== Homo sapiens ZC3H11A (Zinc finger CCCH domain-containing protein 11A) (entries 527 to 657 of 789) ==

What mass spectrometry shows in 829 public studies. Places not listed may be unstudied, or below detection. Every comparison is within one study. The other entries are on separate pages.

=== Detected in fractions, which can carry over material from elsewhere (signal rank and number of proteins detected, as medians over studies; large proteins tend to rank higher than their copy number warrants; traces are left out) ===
  HCT116 cells, nucleus — no. 700 of 2700 (1 study)
  foreskin fibroblasts, nucleus — no. 1000 of 4500 (1 study)
  MDA-MB-231 cells, nucleus — no. 1100 of 4600 (1 study)
  SU-DHL-5 cells, chromatin — no. 1000 of 3400 (1 study)

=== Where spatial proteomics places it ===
  nucleus — U2OS cells, Flp-In 293 cells, HEK293 cells, SGBS preadipocytes, THP-1 cells, iNeurons
  nucleus, including nucleolus — HCC827 cells, NCI-H322 cells, U251 cells

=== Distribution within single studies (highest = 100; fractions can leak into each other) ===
  haematopoietic and lymphoid cancer cell lines 100, endometrium cancer cell lines 86, bone cancer cell lines 85, autonomic ganglia cancer cell lines 78, down to pleura cancer cell lines 31
  HCC1599 cells 100, MDA-MB-453 cells 77, HCC2157 cells 72, HCC1937 cells 66, down to MDA-MB-231 cells 48
  embryoid bodies 100, induced pluripotent stem cells 82, foreskin fibroblasts 44
  embryoid bodies 100, embryonic stem cells 93, foreskin fibroblasts 53
  embryoid bodies 100, embryonic stem cells 75, foreskin fibroblasts 51
  BV-173 cells cell surface 100, KOPN-8 cells cell surface 81, SUP-B15 cells cell surface 79, SEM cells cell surface 58, down to EBV B lymphoblastoid cells cell surface 27
  OCI-AML2 cells 100, SKM-1 cells 84, THP-1 cells 79, UT-7 cells 77, down to MOLM-13 cells 44
  induced pluripotent stem cells 100, iPSC-derived endothelial cells 39, HUVEC 31
  Jurkat cells 100, HEK293T cells 64, SK-N-AS cells 38, CAL-33 cells 34
  HEK293T cells 100, U2OS cells 98, HCT116 cells 77, RPE1 cells 48
  Jurkat cells 100, K562 cells 71, SK-MEL-147 cells 69, SK-MEL-2 cells 60, down to NCI-H2030 cells 32
  Jurkat cells 100, U2OS cells 65, LNCaP cells 62, K562 cells 61, down to GAMG cells 15
  GIN31 cells 100, GIN8 cells 82, astrocytes 42, GIN28 cells 35
  A2780 cells 100, NIH:OVCAR-3 cells 92, IGROV1 cells 81, ES-2 cells 80, down to CaOV3 cells 34
  fractions of neural stem cells: nucleus 100, whole 23, cytosol 10
  K562 cells 100, MOLM-16 cells 50, NOMO-1 cells 49
  fractions of HEK293T cells: microsomes 100, whole 59, SEC61b-positive ER membrane vesicles 16

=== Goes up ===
  dBET6-resistant vs parental [human A1847 ovarian cancer cells]: 1.7x (n=4)
  NS1 G184R vs NS1 G184 virus (F103/M106 background) [human A549 cells]: 2.2x (n=6)
  NS1 G184R vs NS1 G184 virus (dsRNA-binding mutant, F103/M106 background) [human A549 cells]: 3x (n=6)
  DZNep vs vehicle, SARS-CoV-2 infected [human A549-ACE2 cells]: 1.5x (n=4)
  SARS-CoV-2 infection vs mock [primary human brain astrocytes cultured from healthy cortical tissue]: 1.3x (n=3)
  HIV-1 and SARS-CoV-2 co-infection vs mock [primary human brain astrocytes cultured from healthy cortical tissue]: 1.4x (n=3)
  embryoid body differentiation vs undifferentiated stem cells [embryoid bodies differentiated from human HS980 embryonic stem cells vs human HS980 embryonic stem cells]: 1.3x (n=3)
  HCMV infection (48 h) vs mock, in wild-type cells [human HFF-1 foreskin fibroblasts]: 1.9x (n=4)
  HCMV infection (72 h) vs mock, in wild-type cells [human HFF-1 foreskin fibroblasts]: 1.9x (n=4)
  HCMV infection (48 h) vs mock, in ZAP knockout cells [human HFF-1 foreskin fibroblasts]: 1.9x (n=4)
  HCMV infection (72 h) vs mock, in ZAP knockout cells [human HFF-1 foreskin fibroblasts]: 1.9x (n=4)
  25 µM mitragynine (24 h) vs DMSO vehicle [human HT-29 colorectal adenocarcinoma cells]: 2.2x (n=5)
  50 µM mitragynine (24 h) vs DMSO vehicle [human HT-29 colorectal adenocarcinoma cells]: 2.6x (n=5)
  15 h (M/early G1) vs 0 h after release from palbociclib arrest [human hTERT-RPE-1 cells synchronised with palbociclib]: 1.3x (n=2)
  FAM134A/B/C, TEX264 and CCPG1 quintuple knockout vs wild type [day-12 induced neurons derived from human H9 embryonic stem cells]: 1.4x (n=3)
  iPSC 201B7 vs parental dermal fibroblasts [human induced pluripotent stem cells 201B7 vs human dermal fibroblasts HDF1388 in culture]: 1.9x (n=3)
  day 7 of differentiation vs day 0 iPSCs [human Ff-I01 iPSCs differentiated into hepatocyte-like cells in 2D culture]: 1.9x (n=3)
  day 9 of differentiation vs day 0 iPSCs [human Ff-I01 iPSCs differentiated into hepatocyte-like cells in 2D culture]: 1.6x (n=3)
  day 11 of differentiation vs day 0 iPSCs [human Ff-I01 iPSCs differentiated into hepatocyte-like cells in 2D culture]: 1.3x (n=3)
  hepatocellular carcinoma tumor vs adjacent non-tumor tissue [liver tissue from patients with hepatocellular carcinoma]: 1.8x (n=124)
  large cell neuroendocrine carcinoma vs adenocarcinoma [early-stage non-small cell lung cancer tumours]: 1.3x (n=10)
  doxycycline-induced expanded PABPN1 (Ala16) vs vehicle [soluble nuclear fraction of human MB135 myoblasts with inducible PABPN1 Ala16]: 1.8x (n=3)
  IGF1 supplementation vs none, day 7 of differentiation [primary human myotubes differentiated in culture from skeletal muscle myoblasts in serum-free medium]: 1.6x (n=4)
  IGF1 supplementation vs none, day 9 of differentiation [primary human myotubes differentiated in culture from skeletal muscle myoblasts in serum-free medium]: 1.5x (n=4)
  PRLX-93936 (500 nM, 10 h) vs DMSO [human PANC-1 pancreatic cancer cells]: 2.4x (n=3)
  500 nM decitabine vs untreated [human SKOV3-IP1 ovarian cancer cells]: 1.6x (n=3)
  Sertoli cell only syndrome vs obstructive azoospermia with normal spermatogenesis [formalin-fixed paraffin-embedded testis biopsies from men with azoospermia]: 2.1x (n=9)

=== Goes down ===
  prototypic OROV BeAn infection vs mock [brain organoids derived from human induced pluripotent stem cells]: 1.7x (n=3)
  day 70 vs day 0 of differentiation [human cerebral organoids derived from stem cells]: 1.4x (n=4)
  day 120 vs day 0 of differentiation [human cerebral organoids derived from stem cells]: 1.5x (n=4)
  cortical organoids (IDMA medium) vs undifferentiated iPSCs [10-week cortical organoids differentiated from human induced pluripotent stem cells vs human induced pluripotent stem cells (UCLiOO017-A-1 line)]: 8.8x (n=3)
  120 days of differentiation vs undifferentiated stem cells [human neocortex-derived neuroepithelial stem cell cultures]: 1.8x (n=2)
  menadione vs untreated [human DU145 prostate cancer cells]: 1.9x (n=4)
  gefitinib-resistant HCC827/GR vs parental HCC827 [human HCC827 lung adenocarcinoma cells]: 1.5x (n=3)
  MG132 vs DMSO in cysteine-free medium [human HEK293T cells]: 1.6x (n=4)
  CD44 siRNA knockdown vs control [human Hs578T breast cancer cells]: 1.4x (n=3)
  Zika virus infection vs mock, in empty-vector control cells [human Huh7.5 hepatoma cells transduced with lentivirus]: 3x (n=4)
  Inflachromene (5 days) vs untreated [proliferative early-passage human IMR90 lung fibroblasts]: 1.9x (n=3)
  9 days of differentiation vs undifferentiated iPSCs [human iPSC-derived NGN2-induced glial-free excitatory neurons (igNeurons) differentiated from iPSCs]: 3.9x (n=3)
  day 40 neurons vs undifferentiated iPSCs [human iPSC-derived NGN2-induced glial-free excitatory neurons (igNeurons) differentiated from iPSCs]: quantified only in iPSC day 0 (n=3)
  day 7 of neuronal induction vs undifferentiated iPSCs [human iPSC-derived cells carrying doxycycline-inducible NGN2, cultured feeder-free]: 2.7x (n=3)
  day 14 of neuronal induction vs undifferentiated iPSCs [human iPSC-derived cells carrying doxycycline-inducible NGN2, cultured feeder-free]: 2.7x (n=3)
  day 60 vs day 5 of maturation, cTnC D65A mutant [human iPSC-derived cardiomyocytes]: 4.6x (n=3)
  iPSC-derived endothelial cells (day 21) vs undifferentiated iPSCs [human iPSC-derived endothelial cells vs human induced pluripotent stem cells]: 2.3x (n=3)
  day 10 of neuronal differentiation vs undifferentiated iPSCs [human KOLF2.1J iPSCs differentiated into neurons in culture]: 1.8x (n=5)
  day 14 of neuronal differentiation vs undifferentiated iPSCs [human KOLF2.1J iPSCs differentiated into neurons in culture]: 2.2x (n=5)
  day 21 of neuronal differentiation vs undifferentiated iPSCs [human KOLF2.1J iPSCs differentiated into neurons in culture]: 2.4x (n=5)
  day 28 of neuronal differentiation vs undifferentiated iPSCs [human KOLF2.1J iPSCs differentiated into neurons in culture]: 2.6x (n=5)
  day 21 of differentiation vs day 0 iPSCs [human Ff-I01 iPSCs differentiated into hepatocyte-like cells in 2D culture]: 1.4x (n=3)
  chronic BRAF-inhibitor resistant vs parental, both DMSO-treated [human K029A melanoma cells]: 3x (n=3)
  heat shock (0 h recovery) vs mock shock [NP-40-soluble proteins of human K562 cells]: 1.8x (n=3)
  heat shock (1 h recovery) vs mock shock [NP-40-soluble proteins of human K562 cells]: 1.8x (n=3)
  heat shock (2 h recovery) vs mock shock [NP-40-soluble proteins of human K562 cells]: 1.6x (n=3)
  heat shock (3 h recovery) vs mock shock [NP-40-soluble proteins of human K562 cells]: 1.6x (n=3)
  MYLIP knockdown vs non-targeting control [lysosomes isolated by Lyso-IP from human K562 CRISPRi cells (total lysosomal extract)]: 1.6x (n=3)
  ATP6V1E1 knockdown vs non-targeting control [lysosomes isolated by Lyso-IP from human K562 CRISPRi cells (total lysosomal extract)]: 2x (n=3)
  LNCaP prostate cancer cells vs benign RWPE-1 cells, both in MEM [human LNCaP prostate cancer cells vs human RWPE-1 benign prostate epithelial cells]: 2.4x (n=3)
  palbociclib (7 days) vs DMSO, in serum-containing medium [human MDA-MB-231 breast cancer cells]: 1.8x (n=2)
  palbociclib (7 days) vs DMSO, serum-free medium for the last 24 h [human MDA-MB-231 breast cancer cells]: 1.7x (n=3)
  day 59 duct-like organoids vs day 13 pancreatic progenitors [pancreatic cells differentiated in vitro from human embryonic stem cell line HUES8]: 1.4x (n=3)
  PC3 prostate cancer cells vs benign RWPE-1 cells, both in MEM [human PC3 prostate cancer cells vs human RWPE-1 benign prostate epithelial cells]: 1.8x (n=3)
  hypoxia (1% O2, 24 h) vs normoxia (20% O2, 24 h) [primary proximal tubular epithelial cells cultured from human kidney]: 1.4x (n=3)
  day 8 vs day 0 of neuronal induction, 2D culture [human ReNcell neural stem cells differentiated into neurons]: 1.6x (n=2)
  day 18 vs day 0 of neuronal induction, 2D culture [human ReNcell neural stem cells differentiated into neurons]: 2.2x (n=2)
  day 3 vs day 0 of neuronal induction, 3D culture [human ReNcell neural stem cells differentiated into neurons]: 1.6x (n=2)
  day 8 vs day 0 of neuronal induction, 3D culture [human ReNcell neural stem cells differentiated into neurons]: 1.5x (n=2)
  day 18 vs day 0 of neuronal induction, 3D culture [human ReNcell neural stem cells differentiated into neurons]: 1.6x (n=2)
  FT671 vs DMSO, undifferentiated [human SH-SY5Y neuroblastoma cells]: 2.1x (n=3)
  PMA-differentiated M0 macrophages vs undifferentiated THP-1 monocytes [PMA-differentiated human THP-1 macrophages vs human THP-1 cells]: 2.2x (n=3)
  2% DMSO vs N2B27 medium without DMSO [human naive pluripotent stem cells differentiated in 2D culture toward trophectoderm]: 2x
  aging vs control [human WI-38 fibroblast cells]: 2.3x

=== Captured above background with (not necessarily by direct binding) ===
  BirA*-TLK2 pull-down vs BirA* alone [streptavidin pull-downs of biotinylated proteins from human AD-293 cells transiently expressing BirA* fusions, grown with biotin]: 3.5x (n=9)
  BirA*-ALKBH5 pull-down vs BirA* alone [streptavidin BioID pull-downs from human HEK293 T-REx Flp-In cells]: 2.4x (n=3)
  FLAG-TurboID-UPF1 vs FLAG-TurboID alone, in SMG7 knockout cells with SMG5 knockdown [streptavidin pull-downs of biotinylated proteins from human Flp-In T-REx 293 cells expressing FLAG-TurboID constructs]: quantified only in UPF1 KO+SMG5 KD (n=3)
  RNA1.2 sense probe vs antisense probe [lncRNA RAP-MS pull-downs from human foreskin fibroblasts lytically infected with HCMV Toledo]: quantified only in RNA1.2 sense (n=2)
  RNA4.9 sense probe vs antisense probe [lncRNA RAP-MS pull-downs from human foreskin fibroblasts lytically infected with HCMV Toledo]: quantified only in RNA4.9 sense (n=2)
  anti-FLAG (FLAG-TCF7L1) pull-down vs IgG control [chromatin immunoprecipitates from doxycycline-induced human H9-TCF7L1 embryonic stem cells]: 7.6x (n=3)
  TurboID-PARP7 pull-down vs parental cells without TurboID [streptavidin pull-downs of biotinylated proteins from human HAP1 cells]: 63x (n=3)
  anti-IGF2BP3 pull-down vs control IgG, DMSO vehicle [anti-IGF2BP3 or control IgG immunoprecipitates from human HCT116 cells]: 43x (n=3)
  anti-IGF2BP3 pull-down with RNase wash vs control IgG, DMSO vehicle [anti-IGF2BP3 or control IgG immunoprecipitates from human HCT116 cells]: 28x (n=3)
  RPN11-tag pull-down vs untagged wild-type control, both crosslinked [streptavidin pull-downs from human HCT116 cells]: quantified only in RPN11 bait (n=2)
  wild-type iRhom2-3xHA pull-down vs GFP control [anti-HA immunoprecipitates from human HEK293 cells stably expressing GFP or HA-tagged mouse iRhom2]: 6.2x (n=3)
  full-length RNPS1-TurboID vs NLS-TurboID control [streptavidin pull-downs of biotinylated proteins from human HEK293 Flp-In T-REx cells expressing FLAG-TurboID constructs]: 3.5x (n=4)
  RNPS1 C-terminal deletion-TurboID vs NLS-TurboID control [streptavidin pull-downs of biotinylated proteins from human HEK293 Flp-In T-REx cells expressing FLAG-TurboID constructs]: 2x (n=4)
  RNPS1 RRM-TurboID vs NLS-TurboID control [streptavidin pull-downs of biotinylated proteins from human HEK293 Flp-In T-REx cells expressing FLAG-TurboID constructs]: 3.1x (n=4)
  EPOP L40A pull-down vs GFP alone [anti-FLAG pull-downs from human HEK293 cells stably expressing FLAG-HA-EPOP vs anti-FLAG pull-downs from human HEK293 cells stably expressing FLAG-HA-GFP]: 3.4x (n=4)
  EPOP C-terminal mutant pull-down vs GFP alone [anti-FLAG pull-downs from human HEK293 cells stably expressing FLAG-HA-EPOP vs anti-FLAG pull-downs from human HEK293 cells stably expressing FLAG-HA-GFP]: 12x (n=4)
  BirA-RAD18 vs BirA control, both UV-exposed with biotin [streptavidin pull-downs from human HEK-293 cells expressing AP-ubiquitin and BirA constructs]: 2x (n=3)
  BirA-PABPN1 pull-down vs mock, both with non-targeting siRNA [streptavidin pull-downs from human HEK 293-FT cells]: quantified only in PABPN1 siNT (n=2)
  BmTyr with Cu labeling vs untransfected [human HEK293T cells, nucleus proximity-labeling samples]: quantified only in BmTyr Cu (n=3)
  TurboID-FOXN4 pull-down vs TurboID alone [streptavidin pull-downs from human 293T cells expressing TurboID]: 2.6x (n=3)
  TRMT112-BirA* pull-down vs eGFP-BirA* [BioID streptavidin pull-downs from human HEK293T cells]: 2.3x (n=5)
  split TurboID tau repeat domain proximity labeling vs mock transfection [streptavidin pull-downs of biotinylated proteins from human HEK293T cells]: quantified only in split TurboID TauRD (n=6)
  MCP-VP16x2-BEL1 pull-down vs unfused MCP pull-down [anti-FLAG pull-downs from human HEK293T cells expressing dCas9 and a CXCR4-targeting gRNA]: 2x (n=4)
  MCP-E1A-HSF1-MLLx3 pull-down vs unfused MCP pull-down [anti-FLAG pull-downs from human HEK293T cells expressing dCas9 and a CXCR4-targeting gRNA]: 3.1x (n=4)
  MCP-VIRF2-ICP4-11-MLLx3 pull-down vs unfused MCP pull-down [anti-FLAG pull-downs from human HEK293T cells expressing dCas9 and a CXCR4-targeting gRNA]: 4.3x (n=4)
  HA-tagged IGF2BP2 pull-down vs empty-vector control pull-down, mock-infected [anti-HA pull-downs from human Huh7.5 hepatoma cells]: quantified only in IGF2BP2 mock (n=5)
  MBD3-3xFLAG pull-down vs untagged control pull-down [anti-FLAG pull-downs from nuclear extract of human induced pluripotent stem cells]: quantified only in MBD3-FLAG (n=3)
  MYB ChIP vs IgG ChIP, both DMSO-treated [ChIP pull-downs of crosslinked chromatin from human Jurkat cells]: 2.9x (n=4)
  MYB ChIP vs IgG ChIP, both dTAG-treated [ChIP pull-downs of crosslinked chromatin from human Jurkat cells]: 2.6x (n=4)
  anti-ORF1p pull-down vs mouse IgG pull-down, tumor tissue [pull-downs from liver metastasis tumor tissue of a patient with rectal adenocarcinoma]: quantified only in anti-ORF1p tumor (n=3)
  TRIM24 pull-down vs IgG [RIME pull-downs from human MCF-7 cells]: quantified only in MCF-7 TRIM24 (n=4)
  IRF9-TurboID vs TurboID-GFP, both with IFN-α2 for 20 min [streptavidin pull-downs of biotinylated proteins from human MRC-5/hTERT lung fibroblasts expressing TurboID fusions]: 12x (n=3)
  TurboID-TRIM52 pull-down vs TurboID-EGFP pull-down, both untreated [streptavidin pull-downs of biotinylated proteins from human RKO cells expressing TurboID-TRIM52 vs streptavidin pull-downs of biotinylated proteins from human RKO cells expressing TurboID-EGFP]: 2.3x (n=3)
  poly(A:U) vs poly(U) [nucleic acid affinity pull-downs from lysates of human THP-1 cells]: quantified only in poly(A:U) (n=4)
  TurboID-PML wild type vs TurboID alone [streptavidin pull-downs from human U2OS cell lines stably expressing TurboID constructs]: 9.1x (n=3)
  HA-RPB3 pull-down vs untagged control pull-down [anti-HA pull-downs of the chromatin fraction from human U2OS SPT6-AID cells]: 2.3x (n=3)
  TurboID-TAp53γ pull-down vs TurboID alone [streptavidin pull-downs from human U2OS Flp-In T-REx cells expressing TurboID fusions, induced with tetracycline for 24 h]: 2.4x (n=3)